Pseudomonas aeruginosa Acetyl-coenzyme A synthetase 1 (acsA1) [Q9I558]

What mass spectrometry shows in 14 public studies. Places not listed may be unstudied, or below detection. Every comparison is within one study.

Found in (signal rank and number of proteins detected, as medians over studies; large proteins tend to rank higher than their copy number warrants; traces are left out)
- cultured cells  no. 270 of 2800 (11 studies, middle half 170 to 480)
- intracellular in epithelial cells (Pseudomonas aeruginosa with Homo sapiens)  no. 430 of 4200 (1 study)
- cultured cells (Pseudomonas aeruginosa with Pseudomonas phage phiKZ)  no. 450 of 3000 (2 studies, 430 to 460)
- cultured cells (Pseudomonas aeruginosa with Pseudomonas phage WCHPA-P1)  no. 480 of 3400 (1 study)

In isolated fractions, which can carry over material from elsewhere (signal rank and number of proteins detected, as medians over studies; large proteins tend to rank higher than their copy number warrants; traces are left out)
- cultured cells, membranes  no. 370 of 3600 (1 study)

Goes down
- hydrogen peroxide (2 h) vs untreated 2 h control — Pseudomonas aeruginosa clinical isolate LESB58 grown in cation-adjusted Mueller-Hinton broth — 1.6-fold (n=4)
- carbenicillin (4 h) vs untreated 4 h control — Pseudomonas aeruginosa clinical isolate LESB58 grown in cation-adjusted Mueller-Hinton broth — 2-fold (n=4)
- hydrogen peroxide (2 h) vs untreated 2 h control — Pseudomonas aeruginosa clinical isolate LESlike1 grown in cation-adjusted Mueller-Hinton broth — 1.5-fold (n=4)